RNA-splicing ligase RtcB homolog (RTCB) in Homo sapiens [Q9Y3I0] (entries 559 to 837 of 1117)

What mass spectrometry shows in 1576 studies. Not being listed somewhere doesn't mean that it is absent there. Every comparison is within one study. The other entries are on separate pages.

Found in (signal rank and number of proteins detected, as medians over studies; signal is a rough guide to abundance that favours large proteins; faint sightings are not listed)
  astrocytes	#650 of 4000 (3 studies, 520 to 910)
  SK-MEL-2 cells	#840 of 6600 (1 study)
  MM6 cells	#800 of 5900 (1 study)
  skin mast cells	#560 of 2900 (1 study)
  organotypic epidermis	#850 of 6700 (1 study)
  H1299 cells	#890 of 7300 (3 studies, 590 to 1200)
  BT40 cells	#710 of 4600 (1 study)
  proximal tubular epithelial cells	#840 of 6400 (1 study)
  UM-UC-3 cells	#680 of 4100 (2 studies, 420 to 930)
  pancreatic tumor epithelium	#590 of 3200 (1 study)
  lung	#580 of 3100 (11 studies, middle half 490 to 890)
  frontal cortex	#620 of 3500 (6 studies, 530 to 1000)
  THP-1 cells	#720 of 4600 (18 studies, middle half 610 to 930)
  MCF10A cells	#710 of 4500 (10 studies, middle half 490 to 800)
  EGI-1 cells	#810 of 5800 (1 study)
  H1944 cells	#550 of 2700 (1 study)
  HGEK-16 gingival keratinocytes (Homo sapiens with Aggregatibacter aphrophilus)	#610 of 3300 (1 study)
  iPSC-derived cardioids	#720 of 4600 (1 study)
  adipose-derived stem cells	#590 of 3100 (1 study)
  HPAC cells	#520 of 2400 (3 studies, 410 to 580)
  UMRC-2 cells	#530 of 2400 (1 study)
  HT-1080 cells	#770 of 5000 (5 studies, 410 to 860)
  HMC3 cells	#970 of 8100 (2 studies, 840 to 1100)
  cerebellum	#660 of 3700 (5 studies, 310 to 1100)
  cortical neurons	#510 of 2200 (1 study)
  cytotrophoblast progenitor cells	#590 of 2900 (1 study)
  umbilical vein endothelial cells	#700 of 4100 (6 studies, 420 to 770)
  Mono-Mac-6 cells	#850 of 6000 (1 study)
  granulosa cells	#690 of 4000 (4 studies, 360 to 990)
  differentiated SH-SY5Y cells	#400 of 1300 (1 study)
  RPTEC/TERT1 cells	#630 of 3300 (2 studies, 600 to 660)
  brown adipocytes	#610 of 3100 (1 study)
  thoracic aorta	#910 of 6800 (1 study)
  RMG-1 cells	#560 of 2500 (1 study)
  MDA-MB-231-LM2 cells	#830 of 5600 (1 study)
  HPAF-II cells	#580 of 2700 (3 studies, 500 to 620)
  brain microvascular endothelial cells	#780 of 4900 (5 studies, 570 to 1100)
  exocrine pancreas parenchyma	#560 of 2500 (1 study)
  iris	#590 of 2800 (1 study)
  Patu-T cells	#590 of 2800 (1 study)
  RCC4 cells	#890 of 6300 (1 study)
  oral squamous cell carcinoma tissue	#460 of 1700 (1 study)
  EBC-1 cells	#800 of 5000 (2 studies, 680 to 920)
  Tig120 fibroblasts	#660 of 3500 (1 study)
  OE33 cells	#760 of 4600 (2 studies, 460 to 1100)
  PSN1 cells	#1100 of 8900 (1 study)
  SU-DIPGXIII cells	#580 of 2600 (1 study)
  liver microtissues	#410 of 1300 (1 study)
  liver spheroids	#690 of 3700 (2 studies, 500 to 880)
  bone marrow stromal cells	#610 of 2800 (2 studies, 550 to 660)
  left atrial appendage	#530 of 2200 (1 study)
  colon goblet cells	#940 of 6800 (1 study)
  PC-3 and PC-3M cells	#590 of 2600 (1 study)
  A2780 cells	#900 of 6100 (4 studies, 260 to 1000)
  JSQ-3 cells	#660 of 3300 (1 study)
  OVSAHO cells	#810 of 5000 (1 study)
  Panc 10.05 cells	#850 of 5500 (1 study)
  HEL cells	#860 of 5500 (1 study)
  HGEK-16 gingival keratinocytes (Homo sapiens with Aggregatibacter actinomycetemcomitans)	#670 of 3300 (1 study)
  SK-BR-3 cells	#860 of 5600 (3 studies, 730 to 1400)
  myoblasts	#600 of 2700 (2 studies, 430 to 760)
  pancreatic stellate cells	#600 of 2600 (2 studies, 400 to 790)
  HGEK-16 gingival keratinocytes	#650 of 3100 (1 study)
  H441 cells	#1000 of 7600 (3 studies, 940 to 1300)
  CD8+ T cell clones	#620 of 2800 (1 study)
  patient-derived tumoroids	#960 of 6600 (1 study)
  colorectal adenoma	#850 of 5200 (2 studies, 820 to 870)
  hippocampus	#760 of 4100 (4 studies, 600 to 1200)
  CaOV3 cells	#840 of 5000 (1 study)
  MO3.13 cells	#510 of 1800 (4 studies, 220 to 740)
  lymph node	#530 of 2000 (1 study)
  CD8+ T cells	#580 of 2400 (4 studies, 320 to 730)
  esophagus	#630 of 2800 (6 studies, 360 to 1100)
  iPSC-derived endothelial cells	#980 of 6700 (1 study)
  PEO1 cells	#950 of 6300 (1 study)
  SCC61 cells	#690 of 3300 (1 study)
  mitral valve	#650 of 3000 (1 study)
  HEK293A cells	#800 of 4400 (1 study)
  HGEK-16 gingival keratinocytes (Homo sapiens with Aggregatibacter aphrophilus with Aggregatibacter actinomycetemcomitans)	#690 of 3300 (1 study)
  pericytes (Homo sapiens with Human immunodeficiency virus 1 with Severe acute respiratory syndrome coronavirus 2)	#970 of 6500 (1 study)
  LN-18 cells	#570 of 2300 (1 study)
  epidermal keratinocytes	#660 of 2900 (3 studies, 450 to 1300)
  HEK293T cells (Homo sapiens with Human immunodeficiency virus 2)	#340 of 820 (1 study)
  jejunal enterocytes	#950 of 6200 (1 study)
  pancreatic ductal adenocarcinoma xenograft (Homo sapiens with Mus musculus)	#640 of 2800 (1 study)
  WM-266-4 cells	#600 of 2500 (1 study)
  cardiac organoids	#880 of 5200 (2 studies, 590 to 1200)
  CFPAC-1 cells	#570 of 2200 (2 studies, 540 to 600)
  SW1463 cells	#1100 of 8600 (1 study)
  skin dermal-epidermal junction	#370 of 920 (1 study)
  head and neck squamous cell carcinoma tumor	#1200 of 9200 (1 study)
  C3A cells	#720 of 3400 (1 study)
  kidney	#680 of 3100 (8 studies, middle half 520 to 730)
  gingival fibroblasts (Homo sapiens with Human alphaherpesvirus 1)	#880 of 5200 (1 study)
  glomerulus	#520 of 1800 (5 studies, 390 to 980)
  soleus muscle	#830 of 4700 (2 studies, 580 to 1100)
  ovary	#730 of 3600 (2 studies, 620 to 850)
  BxPC-3 cells	#710 of 3300 (3 studies, 460 to 710)
  pericytes (Homo sapiens with Severe acute respiratory syndrome coronavirus 2)	#990 of 6500 (1 study)
  epithelial cells	#660 of 2900 (1 study)
  muscle-tendon tissue	#680 of 3000 (1 study)
  786-O cells	#500 of 1600 (3 studies, 160 to 630)
  H460 cells	#860 of 4800 (2 studies, 590 to 1100)
  jejunal mucosa	#1000 of 6400 (1 study)
  IMR-32 cells	#710 of 3200 (1 study)
  olfactory bulb	#690 of 3000 (2 studies, 520 to 870)
  RERF-LC-KJ cells	#720 of 3300 (1 study)
  PANC-1 and stellate cell co-culture	#590 of 2200 (1 study)
  CD4+ CAR-T cells	#900 of 5100 (1 study)
  monocytes	#680 of 2900 (4 studies, 450 to 880)
  tonsil	#760 of 3600 (2 studies, 690 to 840)
  KURAMOCHI cells	#910 of 5100 (1 study)
  HSC-6 cells	#730 of 3200 (1 study)
  cerebral cortex	#870 of 4600 (6 studies, 370 to 1300)
  myotubes	#650 of 2500 (3 studies, 620 to 680)
  liver metastasis	#1100 of 7000 (1 study)
  bone marrow mesenchymal progenitor cells	#760 of 3500 (1 study)
  breast	#620 of 2300 (6 studies, 400 to 1200)
  tear fluid	#710 of 3000 (5 studies, 410 to 1300)
  A375R cells	#980 of 5600 (1 study)
  lung airway cells	#500 of 1500 (1 study)
  SUIT-2 cells	#630 of 2300 (2 studies, 610 to 650)
  fibroblastic foci	#590 of 2000 (2 studies, 480 to 700)
  amniotic fluid cells	#690 of 2700 (1 study)
  colon submucosa/wall	#720 of 3000 (1 study)
  stratum corneum	#780 of 3500 (1 study)
  jejunal enteroids	#1100 of 6700 (1 study)
  iPSC-derived macrophages	#900 of 4500 (4 studies, 670 to 2000)
  iPSC-derived skeletal muscle cells	#460 of 1200 (1 study)
  air-liquid interface bronchial epithelial cultures (Homo sapiens with Rhinovirus C)	#590 of 1900 (1 study)
  Hs 766T cells	#660 of 2400 (2 studies, 620 to 700)
  glioblastoma stem cells	#730 of 2900 (2 studies, 500 to 950)
  BJ fibroblasts	#670 of 2500 (1 study)
  SNU-387 cells	#1100 of 6300 (2 studies, 490 to 1700)
  intestinal organoid monolayers (Homo sapiens with microbial community)	#1100 of 6300 (1 study)
  BEAS-2B cells	#680 of 2500 (3 studies, 260 to 940)
  circulating osteoprogenitor cells	#730 of 2900 (1 study)
  NBL-S cells	#860 of 3900 (1 study)
  kidney cortex	#770 of 3100 (3 studies, 400 to 800)
  rectal cancer	#880 of 4000 (1 study)
  infrarenal aorta	#680 of 2300 (1 study)
  liver	#960 of 4700 (21 studies, middle half 850 to 1200)
  nasal mucosa	#690 of 2400 (2 studies, 540 to 840)
  primary hepatocytes	#990 of 4900 (3 studies, 970 to 1200)
  NCI-H292 cells	#640 of 2000 (1 study)
  embryo	#490 of 1200 (1 study)
  skeletal muscle fibers	#660 of 2200 (7 studies, 330 to 2100)
  ileal surface epithelium	#460 of 1100 (1 study)
  monocyte-derived macrophages	#890 of 3900 (10 studies, middle half 760 to 1200)
  mature monocyte-derived dendritic cells (Homo sapiens with human herpesvirus 1)	#880 of 3800 (1 study)
  HepaRG cells	#670 of 2200 (3 studies, 630 to 810)
  olfactory mucosa	#820 of 3300 (1 study)
  tumor interstitial fluid	#530 of 1400 (2 studies, 270 to 800)
  teratoma	#840 of 3400 (1 study)
  neutrophils	#780 of 2900 (5 studies, 410 to 1400)
  small intestine epithelium	#430 of 890 (1 study)
  heart left ventricle	#810 of 3100 (5 studies, 430 to 1400)
  KGN cells	#930 of 4100 (3 studies, 760 to 960)
  CD8+ CAR-T cells	#1200 of 6400 (1 study)
  interventricular septum	#1100 of 5400 (1 study)
  H226 cells	#820 of 3100 (1 study)
  left ventricle	#1000 of 5000 (5 studies, 580 to 1300)
  H1688 cells	#690 of 2200 (1 study)
  hepatocyte spheroids	#840 of 3200 (3 studies, 830 to 880)
  upper respiratory tract swabs (Homo sapiens with Severe acute respiratory syndrome coronavirus 2)	#520 of 1200 (1 study)
  vertebra bone marrow	#1100 of 5400 (1 study)
  cerebellar cortex	#500 of 1100 (2 studies, 500 to 510)
  white matter	#830 of 3100 (4 studies, 530 to 940)
  testicular peritubular cells	#760 of 2600 (2 studies, 620 to 900)
  prefrontal cortex	#610 of 1600 (3 studies, 530 to 780)
  placenta	#600 of 1600 (3 studies, 420 to 710)
  epidermis	#690 of 2100 (4 studies, 570 to 920)
  endometrium	#960 of 4000 (1 study)
  Hs68 cells	#520 of 1200 (1 study)
  NLF cells	#920 of 3600 (1 study)
  monocytes (Homo sapiens with Zika virus)	#820 of 2800 (1 study)
  skin	#860 of 3200 (12 studies, middle half 530 to 1000)
  adrenal gland	#1200 of 6300 (3 studies, 1100 to 1200)
  pelvis bone marrow	#1100 of 5500 (1 study)
  SNU-475 cells	#500 of 1000 (1 study)
  brainstem	#980 of 4000 (1 study)
  ocular surface	#620 of 1600 (1 study)
  lateral ganglionic eminence	#430 of 770 (1 study)
  Capan-2 cells	#760 of 2400 (3 studies, 760 to 1000)
  skeletal muscle myotubes	#910 of 3400 (2 studies, 670 to 1200)
  sperm	#1100 of 4500 (6 studies, 670 to 2400)
  urinary bladder	#880 of 3100 (2 studies, 820 to 940)
  C-33 A cells	#590 of 1400 (1 study)
  distal colon	#630 of 1600 (1 study)
  PL45 cells	#790 of 2500 (1 study)
  intrahepatic cholangiocarcinoma cell lines	#820 of 2700 (1 study)
  CHP-212 cells	#700 of 1900 (1 study)
  monocyte-derived mature dendritic cells (Homo sapiens with Human alphaherpesvirus 2)	#1000 of 3900 (1 study)
  aortic smooth muscle cells	#1200 of 5300 (1 study)
  proximal colon	#640 of 1600 (1 study)
  sensorimotor cortex	#920 of 3200 (1 study)
  microglia	#1400 of 7200 (1 study)
  middle temporal gyrus	#930 of 3200 (1 study)
  pheochromocytoma cells	#980 of 3600 (1 study)
  chorionic villi	#550 of 1100 (2 studies, 360 to 750)
  perirhinal cortex	#1100 of 4900 (1 study)
  ReN-derived astrocytes	#790 of 2300 (1 study)
  substantia nigra	#1100 of 4800 (3 studies, 940 to 1500)
  colon cancer cells	#1300 of 6100 (1 study)
  left ventricle myocardium	#860 of 2700 (2 studies, 850 to 880)
  MUTZ-3 cells	#1100 of 4200 (1 study)
  amygdala	#680 of 1700 (1 study)
  gingival epithelial cells	#560 of 1100 (1 study)
  tubulointerstitium	#600 of 1300 (1 study)
  ascending colon	#790 of 2300 (1 study)
  entorhinal cortex	#1200 of 4800 (1 study)
  NCI-H660 cells	#1600 of 9500 (1 study)
  vertebra	#1300 of 5700 (1 study)
  gastric tumor tissue immune cells	#680 of 1600 (1 study)
  medial ganglionic eminence	#470 of 760 (1 study)
  spinal cord	#480 of 820 (1 study)
  pancreatic tumor stroma	#740 of 1900 (1 study)
  mature monocyte-derived dendritic cells (Homo sapiens with human herpesvirus 2)	#1100 of 3800 (1 study)
  dermis	#820 of 2300 (3 studies, 400 to 1100)
  cerebellar white matter	#510 of 890 (1 study)
  terminal ileum	#670 of 1500 (1 study)
  coronary artery	#510 of 880 (1 study)
  cardiac microtissue	#980 of 3300 (1 study)
  maternal-fetal contact region	#600 of 1200 (1 study)
  hepatic progenitor cells	#1000 of 3400 (1 study)
  blood neutrophils	#1000 of 3500 (10 studies, middle half 840 to 1100)
  right ventricle myocardium	#890 of 2600 (1 study)
  monocyte-derived mature dendritic cells	#1100 of 3900 (1 study)
  menstrual blood-derived mesenchymal stem cells	#620 of 1300 (1 study)
  CHLA-266 cells	#920 of 2700 (1 study)
  platelets	#1000 of 3500 (5 studies, 550 to 1500)
  pelvis	#1300 of 5400 (1 study)
  bile duct	#1200 of 4600 (1 study)
  monocyte-derived dendritic cells	#820 of 2100 (1 study)
  visceral adipose tissue	#860 of 2400 (2 studies, 820 to 900)
  CA1 region of hippocampus	#1300 of 5300 (1 study)
  HCT-15 cells	#1400 of 5900 (2 studies, 640 to 2100)
  RT-112 cells	#910 of 2600 (2 studies, 550 to 1300)
  motor cortex	#1000 of 3000 (1 study)
  mature monocyte-derived dendritic cells	#1100 of 3800 (1 study)
  striatum	#520 of 840 (1 study)
  intervertebral disc (Homo sapiens with Mycobacterium tuberculosis)	#670 of 1400 (1 study)
  type 2 skeletal muscle fibers	#790 of 1900 (1 study)
  right atrial appendage	#1100 of 3900 (1 study)
  MDA-MB-435 cells	#830 of 2000 (1 study)
  monocyte-derived mature dendritic cells (Homo sapiens with Human alphaherpesvirus 1)	#1200 of 3900 (1 study)
  anus	#940 of 2600 (1 study)
  carotid atherosclerotic plaque	#1000 of 3000 (2 studies, 440 to 1600)
  subcutaneous adipose tissue	#1000 of 3100 (4 studies, 800 to 1200)
  gastric tumor tissue	#720 of 1500 (1 study)
  femoral artery	#1100 of 3600 (1 study)
  bone marrow	#1200 of 3800 (2 studies, 740 to 1600)
  QH cells	#1100 of 3500 (1 study)
  HFE145 cells	#930 of 2400 (1 study)
  subplate	#550 of 830 (1 study)
  meningioma	#770 of 1600 (2 studies, 700 to 830)
  temporal lobe	#1200 of 3800 (1 study)
  hepatocytes	#1100 of 3500 (7 studies, 910 to 1300)
  alveoli	#720 of 1400 (1 study)
  occipital cortex	#1200 of 3800 (1 study)
  HD-MB03 cells	#1300 of 4300 (2 studies, 1000 to 1500)
  mature scar	#740 of 1400 (1 study)
  aortic valve	#1200 of 3800 (1 study)
  SEM cells	#1800 of 8100 (1 study)
  heart	#1000 of 2800 (5 studies, 770 to 1100)
  NUGC-4 cells	#950 of 2300 (1 study)
  Huh7 cells (Homo sapiens with Zika virus)	#840 of 1800 (1 study)
  esophageal epithelium	#990 of 2500 (1 study)
  MKN45 cells	#980 of 2400 (1 study)
  Huh7 cells (Homo sapiens with Poliovirus)	#840 of 1800 (1 study)
  3D intestinal model	#660 of 1100 (1 study)
  CuFi-5 cells	#1200 of 3700 (1 study)
  temporal artery	#1300 of 4200 (1 study)
  type 1 skeletal muscle fibers	#880 of 1900 (1 study)
  skull bone marrow	#1300 of 4300 (1 study)
  amnion	#930 of 2100 (1 study)
  anterior lens capsule	#1500 of 5500 (1 study)
  skull	#1300 of 4200 (2 studies, 1300 to 1400)
  macrophages	#1200 of 3600 (2 studies, 1200 to 1300)